Title: Cricetulus griseus I79_025790 Replication protein A 70 kDa DNA-binding subunit

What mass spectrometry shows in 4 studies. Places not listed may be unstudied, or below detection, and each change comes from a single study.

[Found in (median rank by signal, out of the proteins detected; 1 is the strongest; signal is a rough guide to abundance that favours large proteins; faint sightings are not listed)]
CHO-K1 cells  rank 1100 of 3700 (4 studies, 500 to 1200)
CHO-K1GS cells  rank 2400 of 4700 (1 study)

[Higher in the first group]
stationary phase (168 h) vs exponential growth phase (96 h) [non-antibody-producing CHO-K1GS cells grown in shake-flask culture]: 2.1-fold (n=4)